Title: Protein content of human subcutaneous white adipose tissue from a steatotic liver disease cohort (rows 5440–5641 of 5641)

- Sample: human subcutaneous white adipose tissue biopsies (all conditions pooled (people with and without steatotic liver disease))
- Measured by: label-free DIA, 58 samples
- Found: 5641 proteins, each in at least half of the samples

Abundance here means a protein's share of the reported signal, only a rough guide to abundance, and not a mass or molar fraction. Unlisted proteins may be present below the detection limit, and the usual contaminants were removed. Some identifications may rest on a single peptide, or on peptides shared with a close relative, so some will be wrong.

5440. PPP1R10 Serine/threonine-protein phosphatase 1 regulatory subunit 10	1.4 ppm, found in 42 of 58
5441. GDPGP1 GDP-D-glucose phosphorylase 1	1.4 ppm, found in 37 of 58
5442. BRIX1 Ribosome biogenesis protein BRX1 homolog	1.4 ppm, found in 30 of 58
5443. SEPTIN1 Septin-1	1.4 ppm, found in 50 of 58
5444. CCDC86 Coiled-coil domain-containing protein 86	1.4 ppm, found in 30 of 58
5445. CAMK1D Calcium/calmodulin-dependent protein kinase type 1D	1.4 ppm, found in 34 of 58
5446. MMP19 Matrix metalloproteinase-19	1.4 ppm, found in 33 of 58
5447. AAR2 Protein AAR2 homolog	1.4 ppm, found in 37 of 58
5448. GTPBP4 GTP-binding protein 4	1.4 ppm, found in 31 of 58
5449. SLC25A35 Solute carrier family 25 member 35	1.4 ppm, found in 35 of 58
5450. RECK Reversion-inducing cysteine-rich protein with Kazal motifs	1.4 ppm, found in 42 of 58
5451. ANKLE2 Ankyrin repeat and LEM domain-containing protein 2	1.4 ppm, found in 34 of 58
5452. FNBP4 Formin-binding protein 4	1.4 ppm, found in 32 of 58
5453. CCNK Cyclin-K	1.4 ppm, found in 38 of 58
5454. CDKN2AIPNL CDKN2AIP N-terminal-like protein	1.4 ppm, found in 32 of 58
5455. FAAH Fatty-acid amide hydrolase 1	1.4 ppm, found in 36 of 58
5456. TPCN1 Two pore channel protein 1	1.3 ppm, found in 30 of 58
5457. ALKBH7 Alpha-ketoglutarate-dependent dioxygenase alkB homolog 7, mitochondrial	1.3 ppm, found in 36 of 58
5458. NF1 Neurofibromin	1.3 ppm, found in 38 of 58
5459. BIRC6 Dual E2 ubiquitin-conjugating enzyme/E3 ubiquitin-protein ligase BIRC6	1.3 ppm, found in 47 of 58
5460. STARD13 StAR-related lipid transfer protein 13	1.3 ppm, found in 49 of 58
5461. DHX36 ATP-dependent DNA/RNA helicase DHX36	1.3 ppm, found in 38 of 58
5462. WDR36 WD repeat-containing protein 36	1.3 ppm, found in 46 of 58
5463. NSL1 Kinetochore-associated protein NSL1 homolog	1.3 ppm, found in 29 of 58
5464. MROH1 Maestro heat-like repeat-containing protein family member 1	1.3 ppm, found in 42 of 58
5465. PPP4R3A Serine/threonine-protein phosphatase 4 regulatory subunit 3A	1.3 ppm, found in 37 of 58
5466. PNPLA4 Patatin-like phospholipase domain-containing protein 4	1.3 ppm, found in 36 of 58
5467. RBM33 RNA-binding protein 33	1.3 ppm, found in 32 of 58
5468. GTF2B Transcription initiation factor IIB	1.3 ppm, found in 29 of 58
5469. RABGAP1L Rab GTPase-activating protein 1-like	1.3 ppm, found in 45 of 58
5470. KIAA1143 Uncharacterized protein KIAA1143	1.3 ppm, found in 40 of 58
5471. RCOR3 REST corepressor 3	1.3 ppm, found in 33 of 58
5472. GAN Gigaxonin	1.3 ppm, found in 29 of 58
5473. HEATR1 HEAT repeat-containing protein 1	1.3 ppm, found in 43 of 58
5474. DNASE1L1 Deoxyribonuclease-1-like 1	1.3 ppm, found in 37 of 58
5475. MOSPD2 Motile sperm domain-containing protein 2	1.3 ppm, found in 30 of 58
5476. PRORP Mitochondrial ribonuclease P catalytic subunit	1.3 ppm, found in 44 of 58
5477. RND3 Rho-related GTP-binding protein RhoE	1.3 ppm, found in 32 of 58
5478. RIN2 Ras and Rab interactor 2	1.3 ppm, found in 34 of 58
5479. SMG8 Nonsense-mediated mRNA decay factor SMG8	1.3 ppm, found in 31 of 58
5480. PHKA2 Phosphorylase b kinase regulatory subunit alpha, liver isoform	1.3 ppm, found in 30 of 58
5481. CEP250 Centrosome-associated protein CEP250	1.3 ppm, found in 43 of 58
5482. GINM1 Glycoprotein integral membrane protein 1	1.3 ppm, found in 46 of 58
5483. F3 Tissue factor	1.3 ppm, found in 29 of 58
5484. ZYG11B Protein zyg-11 homolog B	1.3 ppm, found in 38 of 58
5485. RAPGEF2 Rap guanine nucleotide exchange factor 2	1.3 ppm, found in 29 of 58
5486. C1QTNF3 Complement C1q tumor necrosis factor-related protein 3	1.3 ppm, found in 32 of 58
5487. HNRNPLL Heterogeneous nuclear ribonucleoprotein L-like	1.2 ppm, found in 40 of 58
5488. WWOX WW domain-containing oxidoreductase	1.2 ppm, found in 35 of 58
5489. AFTPH Aftiphilin	1.2 ppm, found in 39 of 58
5490. FRY Protein furry homolog	1.2 ppm, found in 48 of 58
5491. SOAT1 Sterol O-acyltransferase 1	1.2 ppm, found in 43 of 58
5492. KSR1 Kinase suppressor of Ras 1	1.2 ppm, found in 41 of 58
5493. LRP10 Low-density lipoprotein receptor-related protein 10	1.2 ppm, found in 36 of 58
5494. INTS12 Integrator complex subunit 12	1.2 ppm, found in 36 of 58
5495. DBH Dopamine beta-hydroxylase	1.2 ppm, found in 30 of 58
5496. GPATCH8 G patch domain-containing protein 8	1.2 ppm, found in 29 of 58
5497. RBM47 RNA-binding protein 47	1.2 ppm, found in 48 of 58
5498. OTUD4 OTU domain-containing protein 4	1.2 ppm, found in 32 of 58
5499. ALOX5 Polyunsaturated fatty acid 5-lipoxygenase	1.2 ppm, found in 32 of 58
5500. SCAF1 Splicing factor, arginine/serine-rich 19	1.2 ppm, found in 37 of 58
5501. USHBP1 Harmonin-binding protein USHBP1	1.2 ppm, found in 32 of 58
5502. CAAP1 Caspase activity and apoptosis inhibitor 1	1.2 ppm, found in 36 of 58
5503. C1QTNF7 Complement C1q tumor necrosis factor-related protein 7	1.2 ppm, found in 29 of 58
5504. ALG9 Alpha-1,2-mannosyltransferase ALG9	1.2 ppm, found in 33 of 58
5505. FUCA2 Plasma alpha-L-fucosidase	1.2 ppm, found in 30 of 58
5506. MT-CO3 Cytochrome c oxidase subunit 3	1.2 ppm, found in 33 of 58
5507. MICU1 Calcium uptake protein 1, mitochondrial	1.2 ppm, found in 29 of 58
5508. BAG4 BAG family molecular chaperone regulator 4	1.2 ppm, found in 32 of 58
5509. SEMA3G Semaphorin-3G	1.2 ppm, found in 30 of 58
5510. SHROOM4 Protein Shroom4	1.2 ppm, found in 38 of 58
5511. N4BP1 NEDD4-binding protein 1	1.2 ppm, found in 34 of 58
5512. SP3 Transcription factor Sp3	1.1 ppm, found in 35 of 58
5513. RFC4 Replication factor C subunit 4	1.1 ppm, found in 31 of 58
5514. NFX1 Transcriptional repressor NF-X1	1.1 ppm, found in 34 of 58
5515. ARHGAP29 Rho GTPase-activating protein 29	1.1 ppm, found in 36 of 58
5516. ELOA Elongin-A	1.1 ppm, found in 37 of 58
5517. TMPPE Transmembrane protein with metallophosphoesterase domain	1.1 ppm, found in 40 of 58
5518. USP16 Ubiquitin carboxyl-terminal hydrolase 16	1.1 ppm, found in 30 of 58
5519. PRKD1 Serine/threonine-protein kinase D1	1.1 ppm, found in 35 of 58
5520. CIZ1 Cip1-interacting zinc finger protein	1.1 ppm, found in 37 of 58
5521. RSRC1 Serine/Arginine-related protein 53	1.1 ppm, found in 31 of 58
5522. SNIP1 Smad nuclear-interacting protein 1	1.1 ppm, found in 34 of 58
5523. MACROD2 ADP-ribose glycohydrolase MACROD2	1.1 ppm, found in 36 of 58
5524. NUP42 Nucleoporin NUP42	1.1 ppm, found in 45 of 58
5525. RPAP1 RNA polymerase II-associated protein 1	1.1 ppm, found in 44 of 58
5526. SMYD2 N-lysine methyltransferase SMYD2	1.1 ppm, found in 44 of 58
5527. SNX30 Sorting nexin-30	1.1 ppm, found in 35 of 58
5528. RBBP5 Retinoblastoma-binding protein 5	1.1 ppm, found in 36 of 58
5529. MCF2L Guanine nucleotide exchange factor DBS	1.1 ppm, found in 29 of 58
5530. SFRP2 Secreted frizzled-related protein 2	1.1 ppm, found in 36 of 58
5531. DEF6 Differentially expressed in FDCP 6 homolog	1.1 ppm, found in 29 of 58
5532. AKAP8 A-kinase anchor protein 8	1.1 ppm, found in 46 of 58
5533. PARL Presenilin-associated rhomboid-like protein, mitochondrial	1.1 ppm, found in 36 of 58
5534. AATF Protein AATF	1.1 ppm, found in 42 of 58
5535. CNOT10 CCR4-NOT transcription complex subunit 10	1.1 ppm, found in 35 of 58
5536. EFNB2 Ephrin-B2	1.1 ppm, found in 41 of 58
5537. SSPN Sarcospan	1 ppm, found in 30 of 58
5538. ABL1 Tyrosine-protein kinase ABL1	1 ppm, found in 30 of 58
5539. UNC13D Protein unc-13 homolog D	1 ppm, found in 45 of 58
5540. CUSTOS Protein CUSTOS	1 ppm, found in 30 of 58
5541. NUP188 Nucleoporin NUP188	1 ppm, found in 30 of 58
5542. CCNYL1 Cyclin-Y-like protein 1	1 ppm, found in 42 of 58
5543. BMS1 Ribosome biogenesis protein BMS1 homolog	1 ppm, found in 36 of 58
5544. MYO1G Unconventional myosin-Ig	1 ppm, found in 29 of 58
5545. PLEKHA7 Pleckstrin homology domain-containing family A member 7	1 ppm, found in 48 of 58
5546. RSC1A1 Regulatory solute carrier protein family 1 member 1	1 ppm, found in 46 of 58
5547. DDX47 Probable ATP-dependent RNA helicase DDX47	1 ppm, found in 33 of 58
5548. ATP11A Phospholipid-transporting ATPase IH	1 ppm, found in 37 of 58
5549. MAEA E3 ubiquitin-protein transferase MAEA	0.99 ppm, found in 35 of 58
5550. GEMIN7 Gem-associated protein 7	0.99 ppm, found in 38 of 58
5551. KRIT1 Krev interaction trapped protein 1	0.98 ppm, found in 30 of 58
5552. WTIP Wilms tumor protein 1-interacting protein	0.98 ppm, found in 35 of 58
5553. TMEM201 Transmembrane protein 201	0.98 ppm, found in 46 of 58
5554. ROBO1 Roundabout homolog 1	0.98 ppm, found in 31 of 58
5555. DAGLB Diacylglycerol lipase-beta	0.97 ppm, found in 32 of 58
5556. LIG3 DNA ligase 3	0.96 ppm, found in 29 of 58
5557. TFEB Transcription factor EB	0.96 ppm, found in 32 of 58
5558. MED28 Mediator of RNA polymerase II transcription subunit 28	0.95 ppm, found in 37 of 58
5559. DNMT1 DNA (cytosine-5)-methyltransferase 1	0.94 ppm, found in 31 of 58
5560. SGK3 Serine/threonine-protein kinase Sgk3	0.93 ppm, found in 36 of 58
5561. MCMBP Mini-chromosome maintenance complex-binding protein	0.93 ppm, found in 32 of 58
5562. MAPDA N6-Methyl-AMP deaminase	0.93 ppm, found in 33 of 58
5563. TRUB1 Pseudouridylate synthase TRUB1	0.93 ppm, found in 29 of 58
5564. ARK2N Protein ARK2N	0.93 ppm, found in 33 of 58
5565. SMPD4 Sphingomyelin phosphodiesterase 4	0.93 ppm, found in 34 of 58
5566. SAMD4B Protein Smaug homolog 2	0.92 ppm, found in 41 of 58
5567. MVB12B Multivesicular body subunit 12B	0.92 ppm, found in 39 of 58
5568. ECSIT Evolutionarily conserved signaling intermediate in Toll pathway, mitochondrial	0.92 ppm, found in 34 of 58
5569. CPE Carboxypeptidase E	0.91 ppm, found in 30 of 58
5570. FGGY FGGY carbohydrate kinase domain-containing protein	0.91 ppm, found in 36 of 58
5571. UTP15 U3 small nucleolar RNA-associated protein 15 homolog	0.9 ppm, found in 36 of 58
5572. TAF4 Transcription initiation factor TFIID subunit 4	0.9 ppm, found in 31 of 58
5573. SPP2 Secreted phosphoprotein 24	0.9 ppm, found in 35 of 58
5574. PARG Poly(ADP-ribose) glycohydrolase	0.89 ppm, found in 30 of 58
5575. HECA Headcase protein homolog	0.89 ppm, found in 35 of 58
5576. GTPBP10 GTP-binding protein 10	0.87 ppm, found in 29 of 58
5577. NTHL1 Endonuclease III-like protein 1	0.87 ppm, found in 32 of 58
5578. BCKDHB 2-oxoisovalerate dehydrogenase subunit beta, mitochondrial	0.85 ppm, found in 41 of 58
5579. ZNF143 Zinc finger protein 143	0.85 ppm, found in 30 of 58
5580. FAS Tumor necrosis factor receptor superfamily member 6	0.84 ppm, found in 29 of 58
5581. CCDC186 Coiled-coil domain-containing protein 186	0.84 ppm, found in 30 of 58
5582. UBE2L6 Ubiquitin/ISG15-conjugating enzyme E2 L6	0.84 ppm, found in 34 of 58
5583. TRAK2 Trafficking kinesin-binding protein 2	0.84 ppm, found in 34 of 58
5584. RHBDF1 Inactive rhomboid protein 1	0.84 ppm, found in 34 of 58
5585. NDUFA1 NADH dehydrogenase [ubiquinone] 1 alpha subcomplex subunit 1	0.84 ppm, found in 29 of 58
5586. PCF11 Pre-mRNA cleavage complex 2 protein Pcf11	0.83 ppm, found in 32 of 58
5587. WDR47 WD repeat-containing protein 47	0.83 ppm, found in 29 of 58
5588. CPEB4 Cytoplasmic polyadenylation element-binding protein 4	0.83 ppm, found in 30 of 58
5589. SP2 Transcription factor Sp2	0.82 ppm, found in 38 of 58
5590. DOCK4 Dedicator of cytokinesis protein 4	0.81 ppm, found in 30 of 58
5591. ZNF362 Zinc finger protein 362	0.81 ppm, found in 37 of 58
5592. FAM13A Protein FAM13A	0.81 ppm, found in 30 of 58
5593. CCDC9B Coiled-coil domain-containing protein 9B	0.8 ppm, found in 29 of 58
5594. TBC1D1 TBC1 domain family member 1	0.78 ppm, found in 46 of 58
5595. CNST Consortin	0.78 ppm, found in 41 of 58
5596. PHC2 Polyhomeotic-like protein 2	0.77 ppm, found in 40 of 58
5597. SMUG1 Single-strand selective monofunctional uracil DNA glycosylase	0.76 ppm, found in 38 of 58
5598. CPD Carboxypeptidase D	0.76 ppm, found in 34 of 58
5599. HLCS Biotin--protein ligase	0.74 ppm, found in 32 of 58
5600. TMEM143 Transmembrane protein 143	0.74 ppm, found in 30 of 58
5601. PLXDC1 Plexin domain-containing protein 1	0.73 ppm, found in 29 of 58
5602. CMTR1 Cap-specific mRNA (nucleoside-2'-O-)-methyltransferase 1	0.72 ppm, found in 34 of 58
5603. ZNF503 Zinc finger protein 503	0.71 ppm, found in 45 of 58
5604. ABCD4 Lysosomal cobalamin transporter ABCD4	0.71 ppm, found in 29 of 58
5605. MTMR14 Phosphatidylinositol-3,5-bisphosphate 3-phosphatase MTMR14	0.67 ppm, found in 38 of 58
5606. HEATR5A HEAT repeat-containing protein 5A	0.64 ppm, found in 34 of 58
5607. CD4 T-cell surface glycoprotein CD4	0.63 ppm, found in 30 of 58
5608. NUDT18 8-oxo-dGDP phosphatase NUDT18	0.62 ppm, found in 31 of 58
5609. COG8 Conserved oligomeric Golgi complex subunit 8	0.62 ppm, found in 29 of 58
5610. DLC1 Rho GTPase-activating protein 7	0.62 ppm, found in 32 of 58
5611. MRPL53 Large ribosomal subunit protein mL53	0.61 ppm, found in 43 of 58
5612. NSMCE3 Non-structural maintenance of chromosomes element 3 homolog	0.61 ppm, found in 42 of 58
5613. EYA3 Protein phosphatase EYA3	0.6 ppm, found in 40 of 58
5614. NOC3L Nucleolar complex protein 3 homolog	0.6 ppm, found in 34 of 58
5615. FAM185A Protein FAM185A	0.6 ppm, found in 29 of 58
5616. BLOC1S6 Biogenesis of lysosome-related organelles complex 1 subunit 6	0.57 ppm, found in 34 of 58
5617. ARMC6 Armadillo repeat-containing protein 6	0.56 ppm, found in 32 of 58
5618. KIAA2013 Uncharacterized protein KIAA2013	0.56 ppm, found in 31 of 58
5619. INTS7 Integrator complex subunit 7	0.52 ppm, found in 39 of 58
5620. KYNU Kynureninase	0.52 ppm, found in 31 of 58
5621. YAF2 YY1-associated factor 2	0.52 ppm, found in 34 of 58
5622. CPEB2 Cytoplasmic polyadenylation element-binding protein 2	0.48 ppm, found in 32 of 58
5623. PHF10 PHD finger protein 10	0.47 ppm, found in 31 of 58
5624. EVI5L EVI5-like protein	0.46 ppm, found in 30 of 58
5625. SAMD9 Sterile alpha motif domain-containing protein 9	0.45 ppm, found in 32 of 58
5626. LARP1B La-related protein 1B	0.45 ppm, found in 36 of 58
5627. PLCB1 1-phosphatidylinositol 4,5-bisphosphate phosphodiesterase beta-1	0.43 ppm, found in 31 of 58
5628. MLX Max-like protein X	0.39 ppm, found in 30 of 58
5629. CHD1L Chromodomain-helicase-DNA-binding protein 1-like	0.37 ppm, found in 33 of 58
5630. NOP9 Nucleolar protein 9	0.36 ppm, found in 32 of 58
5631. FTCD Formimidoyltransferase-cyclodeaminase	0.36 ppm, found in 35 of 58
5632. ADGRG1 Adhesion G-protein coupled receptor G1	0.35 ppm, found in 37 of 58
5633. KCTD7 BTB/POZ domain-containing protein KCTD7	0.3 ppm, found in 30 of 58
5634. SCYL3 Protein-associating with the carboxyl-terminal domain of ezrin	0.29 ppm, found in 32 of 58
5635. MPHOSPH8 M-phase phosphoprotein 8	0.28 ppm, found in 31 of 58
5636. NOL6 Nucleolar protein 6	0.26 ppm, found in 32 of 58
5637. CEP43 Centrosomal protein 43	0.26 ppm, found in 29 of 58
5638. COIL Coilin	0.23 ppm, found in 30 of 58
5639. SECISBP2L Selenocysteine insertion sequence-binding protein 2-like	0.23 ppm, found in 29 of 58
5640. MYOZ1 Myozenin-1	0.19 ppm, found in 29 of 58
5641. ABAT 4-aminobutyrate aminotransferase, mitochondrial	0.16 ppm, found in 30 of 58